# DPAP1, Dipeptidyl aminopeptidase 1 in Plasmodium falciparum

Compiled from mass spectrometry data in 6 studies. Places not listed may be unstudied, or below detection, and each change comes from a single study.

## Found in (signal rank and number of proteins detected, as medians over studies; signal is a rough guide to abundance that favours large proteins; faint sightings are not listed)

asexual blood stage (Plasmodium falciparum with Homo sapiens): #160 of 5900 (1 study)
cultured cells: #950 of 3800 (2 studies, 180 to 1700)
stage V gametocytes: #1300 of 2300 (1 study)
gametocytes: #1900 of 4300 (1 study)

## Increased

GD1 knockout vs wild type, day 3 — Plasmodium falciparum gametocytes in cultured human red blood cells — 1.6-fold (n=5)

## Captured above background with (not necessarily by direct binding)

probe 1590 pull-down vs DMSO control — probe pull-downs from saponin-freed Plasmodium falciparum 3D7 blood-stage parasites — quantified only in probe 1590 (n=3)
HA-tagged CyRPA pull-down vs untagged control, both DSP crosslinked — anti-HA immunoprecipitates from saponin-lysed Plasmodium falciparum 3D7 schizonts grown in human erythrocytes — quantified only in CyRPA DSP (n=3)
HA-tagged PfRh5 pull-down vs untagged control, both DSP crosslinked — anti-HA immunoprecipitates from saponin-lysed Plasmodium falciparum 3D7 schizonts grown in human erythrocytes — quantified only in Rh5 DSP (n=3)